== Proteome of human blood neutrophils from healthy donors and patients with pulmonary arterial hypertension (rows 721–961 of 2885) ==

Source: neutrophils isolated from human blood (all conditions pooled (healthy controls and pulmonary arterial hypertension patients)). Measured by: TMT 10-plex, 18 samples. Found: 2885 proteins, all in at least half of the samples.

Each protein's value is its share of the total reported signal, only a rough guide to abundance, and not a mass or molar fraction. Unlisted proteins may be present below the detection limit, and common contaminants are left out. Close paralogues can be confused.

- CDC37, Hsp90 co-chaperone Cdc37 [0.031%]
- TCIRG1, V-type proton ATPase 116 kDa subunit a 3 [0.031%]
- CNN2, Calponin-2 [0.031%]
- SLMAP, Sarcolemmal membrane-associated protein [0.031%]
- TUFM, Elongation factor Tu, mitochondrial [0.031%]
- ATP5PB, ATP synthase peripheral stalk subunit b, mitochondrial [0.031%]
- PLEKHO2, Pleckstrin homology domain-containing family O member 2 [0.031%]
- PPP1CB, Serine/threonine-protein phosphatase PP1-beta catalytic subunit [0.031%]
- CSNK2A1, Casein kinase II subunit alpha [0.031%]
- USP15, Ubiquitin carboxyl-terminal hydrolase 15 [0.031%]
- PGLS, 6-phosphogluconolactonase [0.031%]
- SEMA4A, Semaphorin-4A [0.031%]
- ADISSP, Adipose-secreted signaling protein [0.031%]
- PITPNB, Phosphatidylinositol transfer protein beta isoform [0.031%]
- SNX27, Sorting nexin-27 [0.03%]
- PSMD9, 26S proteasome non-ATPase regulatory subunit 9 [0.03%]
- DEFA1, Neutrophil defensin 1 [0.03%]
- LRRK2, Leucine-rich repeat serine/threonine-protein kinase 2 [0.03%]
- PSAP, Saposin-D [0.03%]
- RAP1A, Ras-related protein Rap-1A [0.03%]
- SRP9, Signal recognition particle 9 kDa protein [0.03%]
- H6PD, GDH/6PGL endoplasmic bifunctional protein [0.03%]
- SUCLG1, Succinate--CoA ligase [ADP/GDP-forming] subunit alpha, mitochondrial [0.03%]
- PPIL1, Peptidyl-prolyl cis-trans isomerase-like 1 [0.03%]
- HCFC1, HCF N-terminal chain 5 [0.03%]
- FYB1, FYN-binding protein 1 [0.03%]
- PPP2R5A, Serine/threonine-protein phosphatase 2A 56 kDa regulatory subunit alpha isoform [0.03%]
- NPLOC4, Nuclear protein localization protein 4 homolog [0.03%]
- ST13, Hsc70-interacting protein [0.03%]
- ICAM3, Intercellular adhesion molecule 3 [0.03%]
- ATP6V0A1, V-type proton ATPase 116 kDa subunit a 1 [0.03%]
- CUL4B, Cullin-4B [0.03%]
- NUP133, Nuclear pore complex protein Nup133 [0.03%]
- PSMD4, 26S proteasome non-ATPase regulatory subunit 4 [0.03%, seen in 9 of 18]
- FMC1, Protein FMC1 homolog [0.03%]
- CYB5R3, NADH-cytochrome b5 reductase 3 [0.03%]
- RAB11FIP1, Rab11 family-interacting protein 1 [0.03%]
- HLA-B, HLA class I histocompatibility antigen, B alpha chain [0.03%]
- PPA1, Inorganic pyrophosphatase [0.03%]
- TF, Serotransferrin [0.029%]
- FNTA, Protein farnesyltransferase/geranylgeranyltransferase type-1 subunit alpha [0.029%]
- NRD1, Nardilysin [0.029%]
- RBM25, RNA-binding protein 25 [0.029%]
- BSG, Basigin [0.029%]
- PPP3CA, Protein phosphatase 3 catalytic subunit alpha [0.029%]
- FUCA2, Plasma alpha-L-fucosidase [0.029%]
- UQCRC1, Cytochrome b-c1 complex subunit 1, mitochondrial [0.029%]
- RRBP1, Ribosome-binding protein 1 [0.029%]
- PSMD7, 26S proteasome non-ATPase regulatory subunit 7 [0.029%]
- RAB18, Ras-related protein Rab-18 [0.029%]
- EML2, Echinoderm microtubule-associated protein-like 2 [0.029%]
- ATP6V0D1, V-type proton ATPase subunit d 1 [0.029%]
- PDXK, Pyridoxal kinase [0.029%]
- STT3A, Dolichyl-diphosphooligosaccharide--protein glycosyltransferase subunit STT3A [0.029%]
- TRAPPC8, Trafficking protein particle complex subunit 8 [0.029%]
- USP14, Ubiquitin carboxyl-terminal hydrolase 14 [0.029%]
- STRN, Striatin [0.029%]
- STAT6, Signal transducer and activator of transcription 6 [0.029%]
- PHB2, Prohibitin-2 [0.029%]
- PSMB7, Proteasome subunit beta type-7 [0.029%]
- EIF2S1, Eukaryotic translation initiation factor 2 subunit 1 [0.029%]
- HSDL2, Hydroxysteroid dehydrogenase-like protein 2 [0.029%]
- BLVRB, Flavin reductase (NADPH) [0.029%]
- ERAP1, Endoplasmic reticulum aminopeptidase 1 [0.029%]
- CRLF3, Cytokine receptor-like factor 3 [0.028%]
- MYO5A, Unconventional myosin-Va [0.028%]
- XPO1, Exportin-1 [0.028%]
- CRYZL1, Quinone oxidoreductase-like protein 1 [0.028%]
- AK3, GTP:AMP phosphotransferase AK3, mitochondrial [0.028%]
- NUDT5, ADP-sugar pyrophosphatase [0.028%]
- CRISP3, Cysteine-rich secretory protein 3 [0.028%]
- RANBP1, Ran-specific GTPase-activating protein [0.028%]
- TRIM21, E3 ubiquitin-protein ligase TRIM21 [0.028%]
- RBM12, RNA-binding protein 12 [0.028%]
- RACK1, Small ribosomal subunit protein RACK1 [0.028%]
- PRPF40A, Pre-mRNA-processing factor 40 homolog A [0.028%]
- SAR1A, Small COPII coat GTPase SAR1A [0.028%]
- PECAM1, Platelet endothelial cell adhesion molecule [0.028%]
- FAH, Fumarylacetoacetase [0.028%]
- CEACAM8, Cell adhesion molecule CEACAM8 [0.028%]
- ROCK2, Rho-associated protein kinase 2 [0.028%]
- CEACAM6, Cell adhesion molecule CEACAM6 [0.028%]
- ARHGAP26, Rho GTPase-activating protein 26 [0.028%]
- NUP155, Nuclear pore complex protein Nup155 [0.028%]
- PPM1B, Protein phosphatase 1B [0.028%]
- NADSYN1, Glutamine-dependent NAD(+) synthetase [0.028%]
- SPCS2, Signal peptidase complex subunit 2 [0.028%]
- ETFDH, Electron transfer flavoprotein-ubiquinone oxidoreductase, mitochondrial [0.028%]
- MLEC, Malectin [0.028%]
- NEDD8-MDP1, Protein NEDD8-MDP1 [0.028%]
- ATP6V1E1, V-type proton ATPase subunit E 1 [0.028%]
- SMARCC2, SWI/SNF complex subunit SMARCC2 [0.028%]
- IVD, Isovaleryl-CoA dehydrogenase, mitochondrial [0.028%]
- PPIP5K2, Inositol hexakisphosphate and diphosphoinositol-pentakisphosphate kinase 2 [0.028%]
- PTBP1, Polypyrimidine tract-binding protein 1 [0.028%]
- HLA-C, HLA class I histocompatibility antigen, C alpha chain [0.027%]
- NUDT21, Cleavage and polyadenylation specificity factor subunit 5 [0.027%]
- HEBP2, Heme-binding protein 2 [0.027%]
- RPL5, Large ribosomal subunit protein uL18 [0.027%]
- CAPNS1, Calpain small subunit 1 [0.027%]
- GOT1, Aspartate aminotransferase, cytoplasmic [0.027%]
- SARS, Serine--tRNA ligase, cytoplasmic [0.027%]
- HNRNPM, Heterogeneous nuclear ribonucleoprotein M [0.027%]
- HINT3, Adenosine 5'-monophosphoramidase HINT3 [0.027%]
- IMMT, MICOS complex subunit MIC60 [0.027%]
- ADSL, Adenylosuccinate lyase [0.027%]
- SIGLEC5, Sialic acid-binding Ig-like lectin 5 [0.027%]
- FABP5, Fatty acid-binding protein 5 [0.027%]
- NANS, N-acetylneuraminate-9-phosphate synthase [0.027%]
- CNP, 2',3'-cyclic-nucleotide 3'-phosphodiesterase [0.027%]
- WAS, Actin nucleation-promoting factor WAS [0.027%]
- ETHE1, Protein ETHE1, mitochondrial [0.027%]
- SEC31A, Protein transport protein Sec31A [0.027%]
- BCAP29, B-cell receptor-associated protein 29 [0.027%]
- PRKCB, Protein kinase C beta type [0.027%]
- PPP6C, Serine/threonine-protein phosphatase 6 catalytic subunit [0.027%]
- MANBA, Beta-mannosidase [0.027%]
- DIP2B, Disco-interacting protein 2 homolog B [0.027%]
- GNS, N-acetylglucosamine-6-sulfatase [0.027%]
- CCAR1, Cell division cycle and apoptosis regulator protein 1 [0.027%]
- TMEM109, Voltage-gated monoatomic cation channel TMEM109 [0.027%]
- ARHGEF6, Rho guanine nucleotide exchange factor 6 [0.027%]
- FAM98B, Protein FAM98B [0.027%]
- XRN2, 5'-3' exoribonuclease 2 [0.027%]
- NCBP1, Nuclear cap-binding protein subunit 1 [0.027%]
- MGLL, Monoglyceride lipase [0.026%]
- OPLAH, 5-oxoprolinase [0.026%]
- CBR1, Carbonyl reductase [NADPH] 1 [0.026%]
- CLINT1, Clathrin interactor 1 [0.026%]
- PPP2R2A, Serine/threonine-protein phosphatase 2A 55 kDa regulatory subunit B alpha isoform [0.026%]
- ARSB, Arylsulfatase B [0.026%]
- LBR, Delta(14)-sterol reductase LBR [0.026%]
- PPP1R21, Protein phosphatase 1 regulatory subunit 21 [0.026%]
- POLR2A, DNA-directed RNA polymerase II subunit RPB1 [0.026%]
- MAT2A, S-adenosylmethionine synthase isoform type-2 [0.026%]
- CTAGE5, Cutaneous T-cell lymphoma-associated antigen 5 [0.026%]
- APOA1, Apolipoprotein A-I [0.026%]
- EMB, Embigin [0.026%]
- VPS26A, Vacuolar protein sorting-associated protein 26A [0.026%]
- PSMD6, 26S proteasome non-ATPase regulatory subunit 6 [0.026%]
- PSMD12, 26S proteasome non-ATPase regulatory subunit 12 [0.026%]
- RAB10, Ras-related protein Rab-10 [0.026%]
- CA2, Carbonic anhydrase 2 [0.026%]
- PLEK, Pleckstrin [0.026%]
- EIF4G1, Eukaryotic translation initiation factor 4 gamma 1 [0.026%]
- MST4, Serine/threonine-protein kinase MST4 [0.026%]
- UBE2N, Ubiquitin-conjugating enzyme E2 N [0.026%]
- FSCN1, Fascin [0.026%]
- PSMD11, 26S proteasome non-ATPase regulatory subunit 11 [0.026%]
- CLC, Galectin-10 [0.026%]
- NLRC4, NLR family CARD domain-containing protein 4 [0.026%]
- TES, Testin [0.025%]
- RBMX, RNA-binding motif protein, X chromosome [0.025%]
- TGFB1, Transforming growth factor beta-1 proprotein [0.025%]
- SNX3, Sorting nexin-3 [0.025%]
- ARF6, ADP-ribosylation factor 6 [0.025%]
- TLR2, Toll-like receptor 2 [0.025%]
- PSME2, Proteasome activator complex subunit 2 [0.025%]
- PRMT5, Protein arginine N-methyltransferase 5 [0.025%]
- SDHB, Succinate dehydrogenase [ubiquinone] iron-sulfur subunit, mitochondrial [0.025%]
- PDCD10, Programmed cell death protein 10 [0.025%]
- AP1B1, AP-1 complex subunit beta-1 [0.025%]
- LY75, Lymphocyte antigen 75 [0.025%]
- CYCS, Cytochrome c [0.025%]
- EPS15, Epidermal growth factor receptor substrate 15 [0.025%]
- PAK2, Serine/threonine-protein kinase PAK 2 [0.025%]
- SDHA, Succinate dehydrogenase [ubiquinone] flavoprotein subunit, mitochondrial [0.025%]
- ASH2L, Set1/Ash2 histone methyltransferase complex subunit ASH2 [0.025%]
- HBB, Hemoglobin subunit beta [0.025%]
- SH3KBP1, SH3 domain-containing kinase-binding protein 1 [0.025%]
- IMPDH2, Inosine-5'-monophosphate dehydrogenase 2 [0.025%]
- MYO1G, Unconventional myosin-Ig [0.025%]
- F11R, Junctional adhesion molecule A [0.025%]
- AP2M1, AP-2 complex subunit mu [0.025%]
- DNAJC9, DnaJ homolog subfamily C member 9 [0.025%]
- UBR4, E3 ubiquitin-protein ligase UBR4 [0.025%]
- AHCYL2, Adenosylhomocysteinase 3 [0.025%]
- TMCC3, Transmembrane and coiled-coil domain protein 3 [0.025%]
- NBEAL2, Neurobeachin-like protein 2 [0.025%]
- AKR7A2, Aflatoxin B1 aldehyde reductase member 2 [0.025%]
- SLC25A24, Mitochondrial adenyl nucleotide antiporter SLC25A24 [0.025%]
- NUCB1, Nucleobindin-1 [0.025%]
- TSNAX, Translin-associated protein X [0.025%]
- ALAD, Delta-aminolevulinic acid dehydratase [0.025%]
- ANKRD13A, Ankyrin repeat domain-containing protein 13A [0.024%]
- ALDH3A2, Aldehyde dehydrogenase family 3 member A2 [0.024%]
- GIMAP4, GTPase IMAP family member 4 [0.024%]
- GALT, Galactose-1-phosphate uridylyltransferase [0.024%]
- PPP5C, Serine/threonine-protein phosphatase 5 [0.024%]
- VSIR, V-type immunoglobulin domain-containing suppressor of T-cell activation [0.024%]
- SWAP70, Switch-associated protein 70 [0.024%]
- ANP32B, Acidic leucine-rich nuclear phosphoprotein 32 family member B [0.024%]
- RASAL3, RAS protein activator like-3 [0.024%]
- FBXO6, F-box only protein 6 [0.024%]
- SERPINC1, Antithrombin-III [0.024%]
- AGO1, Protein argonaute-1 [0.024%]
- GET3, ATPase GET3 [0.024%]
- PSIP1, PC4 and SFRS1-interacting protein [0.024%]
- HIBCH, 3-hydroxyisobutyryl-CoA hydrolase, mitochondrial [0.024%]
- HYOU1, Hypoxia up-regulated protein 1 [0.024%]
- FES, Tyrosine-protein kinase Fes/Fps [0.024%]
- SF3A1, Splicing factor 3A subunit 1 [0.024%]
- RABL6, Rab-like protein 6 [0.024%]
- MTCH2, Mitochondrial carrier homolog 2 [0.024%]
- UBASH3B, Ubiquitin-associated and SH3 domain-containing protein B [0.024%]
- CRYZ, Quinone oxidoreductase [0.024%]
- BST1, ADP-ribosyl cyclase 2 [0.024%]
- DNAJC3, DnaJ homolog subfamily C member 3 [0.024%]
- ILK, Scaffold protein ILK [0.024%]
- VDAC2, Non-selective voltage-gated ion channel VDAC2 [0.024%]
- VBP1, Prefoldin subunit 3 [0.024%]
- TMEM30A, Cell cycle control protein 50A [0.024%]
- MTPN, Myotrophin [0.024%]
- HTATSF1, 17S U2 SnRNP complex component HTATSF1 [0.024%]
- MYO9B, Unconventional myosin-IXb [0.024%]
- CHORDC1, Cysteine and histidine-rich domain-containing protein 1 [0.024%]
- PTPN23, Tyrosine-protein phosphatase non-receptor type 23 [0.024%]
- YBX1, Y-box-binding protein 1 [0.024%]
- HSPE1, 10 kDa heat shock protein, mitochondrial [0.024%]
- CASP1, Caspase-1 [0.024%]
- CDA, Cytidine deaminase [0.024%]
- ORM1, Alpha-1-acid glycoprotein 1 [0.023%]
- IFI35, Interferon-induced 35 kDa protein [0.023%]
- UBE2L3, Ubiquitin-conjugating enzyme E2 L3 [0.023%]
- CSTF3, Cleavage stimulation factor subunit 3 [0.023%]
- PRPF19, Pre-mRNA-processing factor 19 [0.023%]
- PSMC6, 26S proteasome regulatory subunit 10B [0.023%]
- GAS7, Growth arrest-specific protein 7 [0.023%]
- PHKB, Phosphorylase b kinase regulatory subunit beta [0.023%]
- HADH, Hydroxyacyl-coenzyme A dehydrogenase, mitochondrial [0.023%]
- MARK2, Serine/threonine-protein kinase MARK2 [0.023%]
- CACYBP, Calcyclin-binding protein [0.023%]
- POLR2B, DNA-directed RNA polymerase II subunit RPB2 [0.023%]
- SMU1, WD40 repeat-containing protein SMU1 [0.023%]
- VPS26B, Vacuolar protein sorting-associated protein 26B [0.023%]
- FHIT, Bis(5'-adenosyl)-triphosphatase [0.023%]
- PRMT1, Protein arginine N-methyltransferase 1 [0.023%]
- NAPRT, Nicotinate phosphoribosyltransferase [0.023%]
- TMX3, Protein disulfide-isomerase TMX3 [0.023%]
- CKAP5, Cytoskeleton-associated protein 5 [0.023%]
- PPP2CA, Serine/threonine-protein phosphatase 2A catalytic subunit alpha isoform [0.023%]